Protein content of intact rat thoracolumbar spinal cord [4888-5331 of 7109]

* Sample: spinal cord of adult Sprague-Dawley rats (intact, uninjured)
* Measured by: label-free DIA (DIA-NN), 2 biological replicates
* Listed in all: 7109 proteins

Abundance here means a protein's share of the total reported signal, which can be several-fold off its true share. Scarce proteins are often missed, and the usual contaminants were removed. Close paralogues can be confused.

4888. Spock2 Testican-2; 20 ppm
4889. Pgpep1 Pyroglutamyl-peptidase 1; 20 ppm
4890. Plin3 Perilipin; 20 ppm
4891. Slc20a1 Sodium-dependent phosphate transporter 1; 20 ppm
4892. Ppfibp1 PPFIA binding protein 1; 20 ppm
4893. Aimp2 Aminoacyl tRNA synthase complex-interacting multifunctional protein 2; 20 ppm
4894. Lima1 LIM domain and actin-binding protein 1; 20 ppm
4895. Rpl35 Large ribosomal subunit protein uL29; 20 ppm
4896. Ubr2 E3 ubiquitin-protein ligase; 20 ppm
4897. Trabd TraB domain containing; 20 ppm
4898. Sugp1 SURP and G-patch domain-containing protein 1; 20 ppm
4899. Tmtc4 dolichyl-phosphate-mannose--protein mannosyltransferase; 20 ppm
4900. Trip4 Thyroid hormone receptor interactor 4; 20 ppm
4901. Lrig1 Leucine-rich repeats and immunoglobulin-like domains 1; 20 ppm
4902. Itga5 Integrin subunit alpha 5; 20 ppm
4903. Engase Cytosolic endo-beta-N-acetylglucosaminidase; 20 ppm
4904. Tspyl4 TSPY-like 4; 20 ppm
4905. Fes Tyrosine-protein kinase; 20 ppm
4906. P20762 Ig gamma-2C chain C region; 20 ppm
4907. H1f10 H1.10 linker histone; 20 ppm
4908. Nup107 Nuclear pore complex protein; 20 ppm
4909. Hacd3 Very-long-chain (3R)-3-hydroxyacyl-CoA dehydratase; 20 ppm
4910. Sdk2 Sidekick cell adhesion molecule 2; 20 ppm
4911. Extl2 Exostosin-like 2; 20 ppm
4912. Plekha4 Pleckstrin homology domain-containing family A member 4; 20 ppm, seen in 1 of 2
4913. Abi2 Abl-interactor 2; 20 ppm
4914. Cxadr Coxsackievirus and adenovirus receptor homolog; 20 ppm
4915. Msrb3 Peptide-methionine (R)-S-oxide reductase; 20 ppm, seen in 1 of 2
4916. Ap4e1 AP-4 complex subunit epsilon; 20 ppm
4917. Trim46 Tripartite motif-containing protein 46; 20 ppm
4918. Sumo1 Small ubiquitin-related modifier 1; 20 ppm
4919. Dhx29 ATP-dependent RNA helicase DHX29; 20 ppm
4920. Cd163 Scavenger receptor cysteine-rich type 1 protein M130; 20 ppm
4921. Hecw2 HECT-type E3 ubiquitin transferase; 20 ppm
4922. Scn1b Sodium channel regulatory subunit beta-1; 20 ppm
4923. Smndc1 Survival of motor neuron-related-splicing factor 30; 20 ppm
4924. Ciapin1 Anamorsin; 20 ppm
4925. Il1rn Interleukin-1 receptor antagonist protein; 19 ppm
4926. Cavin3 Caveolae-associated protein 3; 19 ppm
4927. Sema4f Semaphorin-4F; 19 ppm
4928. Mtarc2 Mitochondrial amidoxime reducing component 2; 19 ppm
4929. Ppp3cb Serine/threonine-protein phosphatase 2B catalytic subunit beta isoform; 19 ppm
4930. Mtm1 Myotubularin; 19 ppm
4931. Tubg1 Tubulin gamma-1 chain; 19 ppm
4932. Naa50 N-alpha-acetyltransferase 50; 19 ppm
4933. Larp4b La ribonucleoprotein 4B; 19 ppm
4934. Heg1 Heart development protein with EGF-like domains 1; 19 ppm
4935. Mapk8ip1 C-Jun-amino-terminal kinase-interacting protein 1; 19 ppm
4936. Smu1 WD40 repeat-containing protein SMU1; 19 ppm
4937. Mmrn2 Multimerin-2; 19 ppm
4938. Igfbp7 Insulin-like growth factor-binding protein 7; 19 ppm
4939. Timm10b Mitochondrial import inner membrane translocase subunit Tim10 B; 19 ppm
4940. Tmeff1 Tomoregulin-1; 19 ppm
4941. Adar Double-stranded RNA-specific adenosine deaminase; 19 ppm
4942. Hdac11 Histone deacetylase 11; 19 ppm
4943. Bace1 Beta-secretase 1; 19 ppm
4944. Lamtor5 Ragulator complex protein LAMTOR5; 19 ppm
4945. Cntn6 Contactin-6; 19 ppm
4946. Slx9 SLX9 ribosome biogenesis factor; 19 ppm
4947. Rps11 Small ribosomal subunit protein uS17; 19 ppm
4948. Crtc2 CREB-regulated transcription coactivator 2; 19 ppm
4949. Rabl2 RAB, member of RAS oncogene family like 2; 19 ppm
4950. Rnf141 RING finger protein 141; 19 ppm
4951. Slc25a19 Mitochondrial thiamine pyrophosphate carrier; 19 ppm
4952. Dph6 Diphthine--ammonia ligase; 19 ppm
4953. Hmox1 Heme oxygenase 1; 19 ppm
4954. Abcc5 ATP-binding cassette sub-family C member 5; 19 ppm
4955. Anapc7 Anaphase-promoting complex subunit 7; 19 ppm
4956. Akap6 A-kinase anchor protein 6; 19 ppm
4957. Arhgef40 Rho guanine nucleotide exchange factor 40; 19 ppm
4958. Cibar1 CBY1 interacting BAR domain containing 1; 19 ppm
4959. Olfml1 Olfactomedin-like protein 1; 19 ppm
4960. Plekhf2 Pleckstrin homology domain-containing family F member 2; 19 ppm
4961. Pik3c2b Phosphatidylinositol-4-phosphate 3-kinase, catalytic subunit type 2 beta; 19 ppm
4962. Plin1 Perilipin-1; 19 ppm, seen in 1 of 2
4963. Timm23 Mitochondrial import inner membrane translocase subunit Tim23; 19 ppm
4964. Dido1 Death-inducer obliterator 1; 19 ppm
4965. Cyp51a1 Lanosterol 14-alpha demethylase; 19 ppm
4966. Sephs2 Selenide, water dikinase 2; 19 ppm
4967. Epg5 Ectopic P-granules 5 autophagy tethering factor; 19 ppm
4968. Pdcl3 Phosducin-like protein 3; 19 ppm
4969. Itga1 Integrin alpha-1; 19 ppm
4970. Rps24 Small ribosomal subunit protein eS24; 19 ppm
4971. Lacc1 Purine nucleoside phosphorylase LACC1; 19 ppm
4972. Fermt3 FERM domain containing kindlin 3; 19 ppm
4973. Dpp9 dipeptidyl-peptidase IV; 19 ppm
4974. Dmwd DM1 locus, WD repeat containing; 19 ppm
4975. Lyrm2 LYR motif-containing protein 2; 19 ppm
4976. Ctsa Carboxypeptidase; 19 ppm
4977. Ipo13 Importin-13; 19 ppm
4978. Gcc1 GRIP and coiled-coil domain-containing protein 1; 19 ppm
4979. Rusf1 RUS family member 1; 19 ppm
4980. Rps5 Small ribosomal subunit protein uS7; 18 ppm
4981. Cdc26 Anaphase-promoting complex subunit CDC26; 18 ppm
4982. Acsl5 Long-chain-fatty-acid--CoA ligase 5; 18 ppm
4983. Trim9 Tripartite motif-containing 9; 18 ppm
4984. Cmc4 Cx9C motif-containing protein 4; 18 ppm
4985. Pdgfrb Platelet-derived growth factor receptor beta; 18 ppm
4986. Ldlr Low-density lipoprotein receptor; 18 ppm
4987. Mcoln1 Mucolipin TRP cation channel 1; 18 ppm
4988. Ago1 Protein argonaute-1; 18 ppm
4989. Arid1b AT-rich interaction domain 1B; 18 ppm
4990. Ptcd3 Small ribosomal subunit protein mS39; 18 ppm
4991. Grid1 Glutamate receptor ionotropic, delta-1; 18 ppm
4992. Dennd1b DENN domain containing 1B; 18 ppm
4993. Tex2 Testis expressed 2; 18 ppm
4994. Poglut3 Protein O-glucosyltransferase 3; 18 ppm
4995. Tapt1 Transmembrane anterior posterior transformation 1; 18 ppm
4996. Zc3h14 Zinc finger CCCH domain-containing protein 14; 18 ppm
4997. Manba Beta-mannosidase; 18 ppm
4998. Hmgcll1 3-hydroxy-3-methylglutaryl-CoA lyase, cytoplasmic; 18 ppm
4999. Lage3 L antigen family, member 3; 18 ppm
5000. Abcd3 ATP-binding cassette sub-family D member 3; 18 ppm
5001. Prickle2 Prickle planar cell polarity protein 2; 18 ppm
5002. Slc7a11 Cystine/glutamate transporter; 18 ppm
5003. Nup210 Nuclear pore membrane glycoprotein 210; 18 ppm
5004. Hid1 HID1 domain containing; 18 ppm
5005. Cep43 Centrosomal protein 43; 18 ppm
5006. Tspan9 Tetraspanin; 18 ppm
5007. Csdc2 Cold shock domain-containing protein C2; 18 ppm
5008. Smpd2 Sphingomyelin phosphodiesterase 2; 18 ppm
5009. Trim5 Tripartite motif-containing 30D; 18 ppm, seen in 1 of 2
5010. Cstpp1 Centriolar satellite-associated tubulin polyglutamylase complex regulator 1; 18 ppm
5011. ENSRNOG00000064132 Uncharacterized protein; 18 ppm
5012. Hnrnpul1 Heterogeneous nuclear ribonucleoprotein U-like 1; 18 ppm
5013. Drap1 Dr1-associated corepressor; 18 ppm
5014. Slc5a11 Sodium/myo-inositol cotransporter 2; 18 ppm
5015. Hmgb3 High mobility group protein B3; 18 ppm
5016. Zfyve9 Zinc finger FYVE domain-containing protein; 18 ppm
5017. Mtfr1l Mitochondrial fission regulator 1-like; 18 ppm
5018. Cdh6 Cadherin-6; 18 ppm
5019. Myh4 Myosin heavy chain 2; 18 ppm, seen in 1 of 2
5020. Pdcl Phosducin-like protein; 18 ppm
5021. Fmo1 Flavin-containing monooxygenase 1; 18 ppm
5022. Itih2 Inter-alpha-trypsin inhibitor heavy chain 2; 18 ppm
5023. Abl1 Tyrosine-protein kinase; 18 ppm
5024. Mre11 Double-strand break repair protein; 18 ppm
5025. Rnaset2 Ribonuclease T2, pseudogene 1; 18 ppm
5026. Ca3 Carbonic anhydrase 3; 18 ppm
5027. Mrpl37 Large ribosomal subunit protein mL37; 18 ppm
5028. Dcaf6 DDB1- and CUL4-associated factor 6; 18 ppm
5029. Csnk1g3 Casein kinase I isoform gamma-3; 18 ppm
5030. Mcpt8 Mast cell protease 8; 18 ppm
5031. Dennd10 DENN domain containing 10; 18 ppm
5032. Eng Endoglin; 18 ppm
5033. Mkln1 Muskelin; 18 ppm
5034. Akap9 A-kinase anchoring protein 9; 18 ppm
5035. Eeig1 Estrogen-induced osteoclastogenesis regulator 1; 18 ppm
5036. Tex264 Testis expressed 264; 18 ppm
5037. Stk25 non-specific serine/threonine protein kinase; 18 ppm
5038. Tk2 Thymidine kinase 2, mitochondrial; 18 ppm
5039. Ap3m1 AP-3 complex subunit mu-1; 18 ppm
5040. Pdyn Proenkephalin-B; 18 ppm
5041. Col15a1 Collagen alpha-1(XV) chain; 18 ppm, seen in 1 of 2
5042. C9h2orf88 Small membrane A-kinase anchor protein; 18 ppm
5043. Ttc38 Tetratricopeptide repeat protein 38; 18 ppm
5044. Pomgnt2 Protein O-linked-mannose beta-1,4-N-acetylglucosaminyltransferase 2; 18 ppm
5045. Sorcs2 VPS10 domain-containing receptor SorCS2; 17 ppm
5046. Naa80 N-alpha-acetyltransferase 80; 17 ppm
5047. Ctu1 Cytoplasmic tRNA 2-thiolation protein 1; 17 ppm
5048. Dok4 Docking protein 4; 17 ppm, seen in 1 of 2
5049. Ppip5k1 Inositol hexakisphosphate and diphosphoinositol-pentakisphosphate kinase 1; 17 ppm
5050. Sult2b1 Sulfotransferase 2B1; 17 ppm
5051. Rps20 Small ribosomal subunit protein uS10; 17 ppm
5052. Hcls1 Hematopoietic cell specific Lyn substrate 1; 17 ppm
5053. Syngap1 Synaptic Ras GTPase activating protein 1; 17 ppm
5054. Exosc4 Exosome complex component RRP41; 17 ppm
5055. Nt5c3b 7-methylguanosine phosphate-specific 5'-nucleotidase; 17 ppm
5056. Accs 1-aminocyclopropane-1-carboxylate synthase; 17 ppm
5057. L3hypdh trans-L-3-hydroxyproline dehydratase; 17 ppm
5058. Reps2 RALBP1 associated Eps domain containing 2; 17 ppm
5059. Ankrd13a Ankyrin repeat domain 13a; 17 ppm
5060. Phlpp2 PH domain leucine-rich repeat-containing protein phosphatase 2; 17 ppm
5061. Nt5e 5'-nucleotidase; 17 ppm
5062. Man2c1 Alpha-mannosidase 2C1; 17 ppm
5063. Rnd2 Rho family GTPase 2; 17 ppm
5064. Timmdc1 Complex I assembly factor TIMMDC1, mitochondrial; 17 ppm
5065. Ttc9c Tetratricopeptide repeat protein 9C; 17 ppm
5066. Eepd1 Endonuclease/exonuclease/phosphatase family domain-containing protein 1; 17 ppm
5067. Lamtor1 Ragulator complex protein LAMTOR1; 17 ppm
5068. Sugp2 SURP and G patch domain containing 2; 17 ppm, seen in 1 of 2
5069. Dop1b DOP1 leucine zipper like protein B; 17 ppm
5070. Rab8a Ras-related protein Rab-8A; 17 ppm
5071. Mtus1 Microtubule-associated tumor suppressor 1 homolog; 17 ppm
5072. Rassf2 Ras association domain-containing protein 2; 17 ppm
5073. Tcof1 Treacle ribosome biogenesis factor 1; 17 ppm
5074. Klk6 Kallikrein related-peptidase 6; 17 ppm
5075. Cib1 Calcium and integrin-binding protein 1; 17 ppm
5076. Rfc2 Replication factor C subunit 2; 17 ppm
5077. Mtcl1 Microtubule crosslinking factor 1; 17 ppm
5078. Fmo5 Flavin-containing monooxygenase 5; 17 ppm, seen in 1 of 2
5079. Zfand6 AN1-type zinc finger protein 6; 17 ppm
5080. Cabp1 Calcium-binding protein 1; 17 ppm
5081. Casp8 Caspase-8; 17 ppm, seen in 1 of 2
5082. Slc25a23 Mitochondrial adenyl nucleotide antiporter SLC25A23; 17 ppm
5083. Trappc5 Trafficking protein particle complex subunit 5; 17 ppm
5084. Braf non-specific serine/threonine protein kinase; 17 ppm
5085. Zcchc8 Zinc finger CCHC domain-containing protein 8; 17 ppm
5086. Homer3 Homer protein homolog 3; 17 ppm
5087. Kiaa0319l KIAA0319 like; 17 ppm
5088. Mt-nd4 NADH-ubiquinone oxidoreductase chain 4; 17 ppm
5089. Khk Ketohexokinase; 17 ppm
5090. Mrpl44 Large ribosomal subunit protein mL44; 17 ppm
5091. Unc5c Netrin receptor UNC5C; 17 ppm, seen in 1 of 2
5092. Gfpt1 Glutamine--fructose-6-phosphate aminotransferase [isomerizing] 1; 17 ppm
5093. Cep97 Centrosomal protein of 97 kDa; 17 ppm
5094. Rab3ip Rab-3A-interacting protein; 17 ppm
5095. Ccdc50 Coiled-coil domain-containing protein 50; 17 ppm
5096. Prmt7 Protein arginine N-methyltransferase 7; 17 ppm
5097. Dhx57 Putative ATP-dependent RNA helicase DHX57; 17 ppm
5098. Myd88 Myeloid differentiation primary response protein MyD88; 17 ppm
5099. Sap30bp SAP30 binding protein; 17 ppm
5100. Retreg2 Reticulophagy regulator 2; 17 ppm
5101. Fcer1g High affinity immunoglobulin epsilon receptor subunit gamma; 17 ppm
5102. Npc1 NPC intracellular cholesterol transporter 1; 17 ppm
5103. Pdcd2 Programmed cell death protein 2; 17 ppm
5104. Rint1 RAD50-interacting protein 1; 17 ppm
5105. Rftn2 Raftlin family member 2; 17 ppm
5106. Kcnd1 A-type voltage-gated potassium channel KCND1; 17 ppm
5107. Gmppa Mannose-1-phosphate guanylyltransferase regulatory subunit alpha; 17 ppm
5108. Stambpl1 AMSH-like protease; 17 ppm
5109. Proc Vitamin K-dependent protein C; 17 ppm
5110. Dennd2a DENN domain containing 2A; 17 ppm
5111. Afap1l2 Actin filament-associated protein 1-like 2; 17 ppm, seen in 1 of 2
5112. Ube2q1 E2 ubiquitin-conjugating enzyme; 17 ppm
5113. Ccdc186 Coiled-coil domain containing 186; 17 ppm
5114. Git2 ARF GTPase-activating protein GIT2; 17 ppm
5115. Mturn Maturin; 17 ppm
5116. Pf4 Platelet factor 4; 17 ppm
5117. Wdr18 WD repeat-containing protein 18; 17 ppm
5118. Vamp8 Vesicle-associated membrane protein 8; 17 ppm
5119. Paxx PAXX, non-homologous end joining factor; 16 ppm
5120. Cwc15 Spliceosome-associated protein CWC15 homolog; 16 ppm
5121. Pex6 Peroxisomal ATPase PEX6; 16 ppm
5122. Pwp1 Periodic tryptophan protein 1 homolog; 16 ppm
5123. Prkag2 Protein kinase AMP-activated non-catalytic subunit gamma 2; 16 ppm
5124. Ip6k1 Inositol hexakisphosphate kinase 1; 16 ppm
5125. Yod1 Ubiquitin thioesterase OTU1; 16 ppm
5126. Grm3 Metabotropic glutamate receptor 3; 16 ppm
5127. Syk Tyrosine-protein kinase SYK; 16 ppm, seen in 1 of 2
5128. Nedd1 Protein NEDD1; 16 ppm
5129. Tmem100 Transmembrane protein 100; 16 ppm
5130. Mrpl32 Large ribosomal subunit protein bL32m; 16 ppm
5131. Strbp Spermatid perinuclear RNA-binding protein; 16 ppm
5132. Pnpla2 Patatin-like phospholipase domain-containing protein 2; 16 ppm
5133. Cnksr2 Connector enhancer of kinase suppressor of ras 2; 16 ppm
5134. Sorcs1 VPS10 domain-containing receptor SorCS1; 16 ppm, seen in 1 of 2
5135. Ppp1r11 E3 ubiquitin-protein ligase PPP1R11; 16 ppm
5136. Nars2 Asparaginyl-tRNA synthetase; 16 ppm
5137. Slc6a17 Sodium-dependent neutral amino acid transporter SLC6A17; 16 ppm
5138. Ankle2 Ankyrin repeat and LEM domain-containing protein 2; 16 ppm
5139. Smtn Smoothelin; 16 ppm
5140. Dhrs7b Dehydrogenase/reductase SDR family member 7B; 16 ppm
5141. Ik Protein Red; 16 ppm
5142. Mindy1 Ubiquitin carboxyl-terminal hydrolase MINDY-1; 16 ppm
5143. Gorasp2 Golgi reassembly-stacking protein 2; 16 ppm
5144. Hdgfl3 Hepatoma-derived growth factor-related protein 3; 16 ppm
5145. Gstm6 Glutathione S-transferase; 16 ppm
5146. Plekha2 Pleckstrin homology domain containing A2; 16 ppm
5147. Akr1c15 Aldo-keto reductase family 1 member C15; 16 ppm
5148. Camlg Guided entry of tail-anchored proteins factor CAMLG; 16 ppm
5149. Ldlrap1 Low density lipoprotein receptor adapter protein 1; 16 ppm
5150. Ucp1 Mitochondrial brown fat uncoupling protein 1; 16 ppm, seen in 1 of 2
5151. Pde5a Phosphodiesterase; 16 ppm
5152. Prrc1 Protein PRRC1; 16 ppm
5153. Bgn Biglycan; 16 ppm
5154. Ostm1 Osteoclastogenesis associated transmembrane protein 1; 16 ppm
5155. Hdgfl2 Hepatoma-derived growth factor-related protein 2; 16 ppm
5156. Scn8a Sodium channel protein type 8 subunit alpha; 16 ppm
5157. Sdc3 Syndecan-3; 16 ppm
5158. Tgfb1i1 Transforming growth factor beta-1-induced transcript 1 protein; 16 ppm
5159. Lsm3 U6 snRNA-associated Sm-like protein LSm3; 16 ppm
5160. Vrk1 Serine/threonine-protein kinase VRK1; 16 ppm
5161. Hdac2 Histone deacetylase 2; 16 ppm
5162. Ppp1r12b Protein phosphatase 1 regulatory subunit; 16 ppm
5163. Otulin ubiquitinyl hydrolase 1; 16 ppm
5164. Gfra2 GDNF family receptor alpha-2; 16 ppm
5165. Arhgef10l Rho guanine nucleotide exchange factor 10-like protein; 16 ppm
5166. Plcxd3 Phosphatidylinositol-specific phospholipase C, X domain containing 3; 16 ppm
5167. Tom1l1 TOM1-like protein 1; 16 ppm
5168. Pih1d1 PIH1 domain-containing protein 1; 16 ppm
5169. Card9 Caspase recruitment domain-containing protein 9; 16 ppm
5170. Lrrc1 Leucine-rich repeat-containing protein 1; 16 ppm
5171. Hcn4 Potassium/sodium hyperpolarization-activated cyclic nucleotide-gated channel 4; 16 ppm
5172. Klhdc7a Kelch domain containing 7A; 16 ppm
5173. Cndp1 Beta-Ala-His dipeptidase; 16 ppm
5174. Lias Lipoyl synthase, mitochondrial; 16 ppm
5175. Sidt1 SID1 transmembrane family member 1; 16 ppm
5176. Dcaf11 DDB1- and CUL4-associated factor 11; 16 ppm
5177. Mrps10 Small ribosomal subunit protein uS10m; 16 ppm
5178. Dkk3 Dickkopf-related protein 3; 16 ppm
5179. Gca Grancalcin; 16 ppm
5180. Cmtr1 Cap-specific mRNA (nucleoside-2'-O-)-methyltransferase 1; 16 ppm
5181. Mrpl17 Large ribosomal subunit protein bL17m; 16 ppm
5182. Mrps22 Mitochondrial ribosomal protein S22; 16 ppm
5183. Psmb10 Proteasome subunit beta type-10; 16 ppm
5184. Acsm5 Acyl-coenzyme A synthetase ACSM5, mitochondrial; 16 ppm
5185. Nub1 NEDD8 ultimate buster 1; 16 ppm
5186. Actn2 F-actin cross-linking protein; 16 ppm, seen in 1 of 2
5187. Trappc6b Trafficking protein particle complex subunit 6B; 16 ppm
5188. Luc7l LUC7-like; 15 ppm
5189. Usp40 Ubiquitin carboxyl-terminal hydrolase 40; 15 ppm, seen in 1 of 2
5190. Ireb2 Iron-responsive element-binding protein 2; 15 ppm
5191. Ythdc2 3'-5' RNA helicase YTHDC2; 15 ppm
5192. Chadl Chondroadherin-like protein; 15 ppm
5193. Tcea1 Transcription elongation factor A protein 1; 15 ppm
5194. Nelfcd Negative elongation factor complex member C/D; 15 ppm
5195. Hddc2 5'-deoxynucleotidase HDDC2; 15 ppm
5196. C1s Complement C1s subcomponent; 15 ppm, seen in 1 of 2
5197. Anapc5 Anaphase-promoting complex subunit 5; 15 ppm
5198. Mpp7 MAGUK p55 subfamily member 7; 15 ppm
5199. Faxc Failed axon connections homolog; 15 ppm
5200. Cox4i2 Cytochrome c oxidase subunit 4 isoform 2, mitochondrial; 15 ppm
5201. Bbs5 Bardet-Biedl syndrome 5 protein homolog; 15 ppm, seen in 1 of 2
5202. Lrrc45 Leucine rich repeat containing 45; 15 ppm
5203. Nup62 Nuclear pore glycoprotein p62; 15 ppm
5204. Defa3 Defensin alpha 11; 15 ppm, seen in 1 of 2
5205. Creld1 Protein disulfide isomerase Creld1; 15 ppm
5206. Ldhd Probable D-lactate dehydrogenase, mitochondrial; 15 ppm
5207. Dock6 Dedicator of cytokinesis 6; 15 ppm, seen in 1 of 2
5208. Mrps15 Small ribosomal subunit protein uS15m; 15 ppm
5209. Myo1g Myosin IG; 15 ppm
5210. Mtmr1 phosphatidylinositol-3,5-bisphosphate 3-phosphatase; 15 ppm
5211. H6pd GDH/6PGL endoplasmic bifunctional protein; 15 ppm
5212. Mrpl38 Large ribosomal subunit protein mL38; 15 ppm
5213. Wasf3 Wiskott-Aldrich syndrome protein family member; 15 ppm
5214. Ttc27 Tetratricopeptide repeat protein 27; 15 ppm
5215. Ppp1r37 Protein phosphatase 1 regulatory subunit 37; 15 ppm
5216. Pnck Calcium/calmodulin-dependent protein kinase type 1B; 15 ppm
5217. Ttc39a Tetratricopeptide repeat domain 39A; 15 ppm
5218. Rbks Ribokinase; 15 ppm
5219. Crtac1 Cartilage acidic protein 1; 15 ppm
5220. Hapln3 Hyaluronan and proteoglycan link protein 3; 15 ppm
5221. Vash1 Vasohibin 1; 15 ppm
5222. Mrpl15 Large ribosomal subunit protein uL15m; 15 ppm
5223. Elane Elastase, neutrophil expressed; 15 ppm, seen in 1 of 2
5224. Mme Neprilysin; 15 ppm
5225. Shd SH2 domain-containing adapter protein D; 15 ppm
5226. Enpp1 Ectonucleotide pyrophosphatase/phosphodiesterase family member 1; 15 ppm
5227. Icoslg ICOS ligand; 15 ppm
5228. Pik3r2 Phosphatidylinositol 3-kinase regulatory subunit beta; 15 ppm
5229. Wdr73 WD repeat domain 73; 15 ppm
5230. Bag1 BAG family molecular chaperone regulator 1; 15 ppm
5231. Zswim8 Zinc finger, SWIM-type containing 8; 15 ppm
5232. Cfap20 Cilia and flagella associated protein 20; 15 ppm
5233. Taf11 Transcription initiation factor TFIID subunit 11; 15 ppm
5234. Serpini1 Neuroserpin; 15 ppm
5235. Ag2 Uncharacterized protein C11orf96 homolog; 15 ppm
5236. Recql ATP-dependent DNA helicase Q1; 15 ppm
5237. Rps23 Small ribosomal subunit protein uS12; 15 ppm
5238. Kcnd2 A-type voltage-gated potassium channel KCND2; 15 ppm
5239. Jmy Junction mediating and regulatory protein, p53 cofactor; 15 ppm
5240. Fastkd2 FAST kinase domain-containing protein 2, mitochondrial; 15 ppm
5241. Mob1a MOB kinase activator 1A; 15 ppm
5242. Glrx2 Glutaredoxin-2, mitochondrial; 15 ppm
5243. Tspan6 Tetraspanin; 15 ppm
5244. Wars2 Tryptophan--tRNA ligase, mitochondrial; 15 ppm
5245. Megf8 Multiple epidermal growth factor-like domains protein 8; 15 ppm
5246. Rpap3 RNA polymerase II-associated protein 3; 15 ppm
5247. Ramac RNA guanine-7 methyltransferase activating subunit; 15 ppm
5248. Plbd1 Phospholipase B-like 1; 15 ppm
5249. Arhgap1 Rho GTPase activating protein 1; 15 ppm
5250. Atp23 Mitochondrial inner membrane protease ATP23; 15 ppm
5251. Sfrp5 Secreted frizzled-related protein 5; 15 ppm, seen in 1 of 2
5252. Tspan13 Tetraspanin-13; 15 ppm
5253. Mfsd10 Major facilitator superfamily domain-containing protein 10; 15 ppm
5254. Chga Chromogranin-A; 15 ppm
5255. Ube2j1 Ubiquitin-conjugating enzyme E2 J1; 15 ppm
5256. Stag1 Cohesin subunit SA; 15 ppm
5257. Ppwd1 peptidylprolyl isomerase; 15 ppm
5258. Casp6 Caspase-6; 15 ppm
5259. Sgpl1 Sphingosine-1-phosphate lyase 1; 15 ppm
5260. Dnajc24 DnaJ homolog subfamily C member 24; 14 ppm
5261. Synpo2 Synaptopodin-2; 14 ppm, seen in 1 of 2
5262. Rell2 RELT-like protein 2; 14 ppm
5263. Zmpste24 CAAX prenyl protease; 14 ppm
5264. Prkcq Protein kinase C theta type; 14 ppm
5265. Vps37c VPS37C subunit of ESCRT-I; 14 ppm
5266. Tspan14 Tetraspanin 14; 14 ppm
5267. Ccnyl1 Cyclin Y-like 1; 14 ppm
5268. Rhbdd3 Rhomboid domain-containing protein 3; 14 ppm
5269. Stard7 StAR-related lipid transfer protein 7, mitochondrial; 14 ppm
5270. Des Desmin; 14 ppm
5271. Slc7a10 Solute carrier family 7 member 10; 14 ppm
5272. Bcl2l1 Bcl-2-like protein 1; 14 ppm
5273. Cpt1c Palmitoyl thioesterase CPT1C; 14 ppm
5274. Stx3 Syntaxin-3; 14 ppm
5275. Rnf2 E3 ubiquitin-protein ligase RING2; 14 ppm
5276. Igsf3 Immunoglobulin superfamily member 3; 14 ppm
5277. Nubpl Iron-sulfur cluster transfer protein NUBPL; 14 ppm
5278. Abhd17b Alpha/beta hydrolase domain-containing protein 17B; 14 ppm
5279. Triap1 TP53 regulated inhibitor of apoptosis 1; 14 ppm
5280. Parp4 Poly [ADP-ribose] polymerase; 14 ppm, seen in 1 of 2
5281. Wdr41 WD repeat-containing protein 41; 14 ppm
5282. B1WC88 UPF0729 protein C18orf32 homolog; 14 ppm
5283. G4 Uncharacterized protein C6orf47 homolog; 14 ppm
5284. Kpna1 Importin subunit alpha-5; 14 ppm
5285. Cpb2 Carboxypeptidase B2; 14 ppm, seen in 1 of 2
5286. Gnpnat1 Glucosamine 6-phosphate N-acetyltransferase; 14 ppm
5287. Cyb5d2 Neuferricin; 14 ppm
5288. Tnip1 TNFAIP3-interacting protein 1; 14 ppm
5289. Rnf157 E3 ubiquitin-protein ligase; 14 ppm
5290. Atp11a Phospholipid-transporting ATPase; 14 ppm
5291. Otud7b OTU domain-containing protein 7B; 14 ppm
5292. Ap4m1 AP-4 complex subunit mu-1; 14 ppm
5293. Xiap E3 ubiquitin-protein ligase XIAP; 14 ppm
5294. Mtif3 Translation initiation factor IF-3, mitochondrial; 14 ppm
5295. Mthfd2 methenyltetrahydrofolate cyclohydrolase; 14 ppm, seen in 1 of 2
5296. Amdhd2 N-acetylglucosamine-6-phosphate deacetylase; 14 ppm
5297. Derl1 Derlin; 14 ppm
5298. Tnnc2 Troponin C, skeletal muscle; 14 ppm
5299. Myh1 Myosin heavy chain 2; 14 ppm, seen in 1 of 2
5300. Rbm15 RNA-binding protein 15; 14 ppm
5301. Serpinf2 Serpin family F member 2; 14 ppm
5302. Serpina4 Serpin family A member 4; 14 ppm
5303. Orm1 Alpha-1-acid glycoprotein; 14 ppm
5304. Epx Eosinophil peroxidase; 14 ppm
5305. Dgki Diacylglycerol kinase iota; 14 ppm
5306. Tenm3 Teneurin-3; 14 ppm
5307. Mrpl40 Large ribosomal subunit protein mL40; 14 ppm
5308. Cyp2j3 Cytochrome P450 2J3; 14 ppm
5309. Chn2 Chimaerin; 14 ppm
5310. Bcl2l13 Bcl2-like 13; 14 ppm
5311. Kpna4 Karyopherin subunit alpha 4; 14 ppm
5312. Cbx3 Chromobox 3; 14 ppm
5313. Ppp1r13b Protein phosphatase 1, regulatory subunit 13B; 14 ppm
5314. Mettl27 Methyltransferase like 27; 14 ppm
5315. Ns5atp4 LOC361985 protein; 14 ppm
5316. Zmym3 Zinc finger MYM-type containing 3; 14 ppm
5317. Heph Hephaestin; 14 ppm
5318. Fam169a Family with sequence similarity 169, member A; 14 ppm
5319. Erlec1 Endoplasmic reticulum lectin; 14 ppm
5320. Xpnpep3 Xaa-Pro aminopeptidase 3; 14 ppm
5321. Lrfn3 Leucine-rich repeat and fibronectin type-III domain-containing protein 3; 14 ppm
5322. Plxdc2 Plexin domain containing 2; 14 ppm
5323. Bri3bp Bri3 binding protein; 14 ppm
5324. Ctsl Procathepsin L; 14 ppm
5325. Slit1 Slit homolog 1 protein; 14 ppm, seen in 1 of 2
5326. Papss2 3'-phosphoadenosine 5'-phosphosulfate synthase 2; 14 ppm
5327. Med22 Mediator of RNA polymerase II transcription subunit 22; 14 ppm
5328. Abcg2 Broad substrate specificity ATP-binding cassette transporter ABCG2; 14 ppm
5329. Ctsf Cathepsin F; 14 ppm
5330. Pin4 Peptidyl-prolyl cis-trans isomerase; 14 ppm
5331. Arih2 E3 ubiquitin-protein ligase ARIH2; 14 ppm